## Plasmodium falciparum PF3D7_1104200 Chromatin remodeling protein [Q8IIW0]

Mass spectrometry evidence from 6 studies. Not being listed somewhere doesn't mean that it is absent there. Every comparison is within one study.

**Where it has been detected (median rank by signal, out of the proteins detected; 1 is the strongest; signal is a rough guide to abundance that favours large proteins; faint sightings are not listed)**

gametocytes [rank 350 of 4300 (1 study)]
asexual blood stage (Plasmodium falciparum with Homo sapiens) [rank 460 of 5900 (1 study)]
cultured cells (Plasmodium falciparum with Homo sapiens) [rank 370 of 2500 (1 study)]
cultured cells [rank 690 of 3800 (2 studies, 430 to 950)]

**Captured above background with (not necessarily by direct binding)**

PHD2-GFP pull-down vs control beads — GFP-trap pull-downs from nuclear extract of mixed-stage asexual Plasmodium falciparum 3D7 parasites — 3.6-fold (n=4)
BDP1-GFP pull-down vs control beads — GFP-trap pull-downs from nuclear extract of mixed-stage asexual Plasmodium falciparum 3D7 parasites — 2.6-fold (n=4)
PF3D7_0306100-GFP pull-down vs control beads — GFP-trap pull-downs from nuclear extract of mixed-stage asexual Plasmodium falciparum 3D7 parasites — 5.5-fold (n=4)
PF3D7_1225200-GFP pull-down vs control beads — GFP-trap pull-downs from nuclear extract of mixed-stage asexual Plasmodium falciparum 3D7 parasites — 4.6-fold (n=4)
PF3D7_1451200-GFP pull-down vs control beads — GFP-trap pull-downs from nuclear extract of mixed-stage asexual Plasmodium falciparum 3D7 parasites — 3.1-fold (n=4)
PfSAMS-GFP-BirA pull-down vs wild-type NF54 control pull-down — streptavidin pull-downs from schizont-stage Plasmodium falciparum NF54 parasites cultured in human erythrocytes — 2.4-fold (n=3)